**top1a (DNA topoisomerase I), Danio rerio**

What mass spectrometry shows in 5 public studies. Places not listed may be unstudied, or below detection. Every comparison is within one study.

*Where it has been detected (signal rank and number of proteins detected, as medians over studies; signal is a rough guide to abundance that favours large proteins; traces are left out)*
- endothelial cells: rank 830 of 2000 (1 study)
- embryo: rank 750 of 1500 (1 study)
- liver: rank 1500 of 5200 (1 study)
- PAC2 cells: rank 1800 of 6400 (1 study)
- sperm: rank 1600 of 4700 (1 study)